Heterogeneous nuclear ribonucleoprotein, putative, expressed (LOC_Os11g03890), Oryza sativa

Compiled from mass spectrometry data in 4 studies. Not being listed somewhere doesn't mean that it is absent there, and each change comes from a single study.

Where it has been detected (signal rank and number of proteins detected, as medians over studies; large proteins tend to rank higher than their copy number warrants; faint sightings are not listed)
- leaf | no. 1000 of 2900 (3 studies, 730 to 3300)
- leaf (Oryza sativa with Magnaporthe oryzae) | no. 1100 of 2300 (1 study)
- shoot (Oryza sativa with Rhizoctonia solani) | no. 2700 of 4300 (1 study)
- shoot | no. 2800 of 4300 (1 study)